# Saccharomyces cerevisiae wild-type cells after a shift from glucose to raffinose

Wild-type diploid BY4743 yeast carrying an empty plasmid were compared in glucose medium and about 8 h after transfer to medium containing raffinose. Glucose is fermented rapidly and represses respiration. Raffinose is broken down slowly by invertase, releasing fructose and melibiose, which this strain cannot use, so cells shift toward respiratory metabolism.

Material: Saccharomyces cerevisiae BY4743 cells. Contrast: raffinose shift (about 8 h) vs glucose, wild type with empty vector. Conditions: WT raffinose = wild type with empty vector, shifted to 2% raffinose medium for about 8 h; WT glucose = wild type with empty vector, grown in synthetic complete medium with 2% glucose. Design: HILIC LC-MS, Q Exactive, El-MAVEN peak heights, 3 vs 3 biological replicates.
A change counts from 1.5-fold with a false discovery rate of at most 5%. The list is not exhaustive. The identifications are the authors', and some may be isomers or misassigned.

Of 29 compounds compared, 4 were higher and 6 lower in “WT raffinose” than in “WT glucose”.

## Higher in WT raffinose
Mannose or Fructose: 15×, q=3e-05; Glucose: 8.8×, q=0.01; Adenosine: 4.1×, q=0.001; Malic acid: 2.6×, q=0.008.

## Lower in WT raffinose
Acetoacetic acid: 35×, q=1e-05; 2-Oxoglutaric acid: 5.4×, q=0.0002; Glutathione disulfide: 3.1×, q=0.008; Valine: 2.3×, q=0.008; Pyruvic acid: 2.3×, q=0.008; ATP: 2.3×, q=0.008.

Hexose signals rise strongly after the shift. Fructose is released from raffinose by invertase, and cells were not stated to be washed, so some of this may be medium carryover. Pyruvate, 2-oxoglutarate and ATP are lower on raffinose, in line with slower glycolytic flux on a poorly fermented sugar.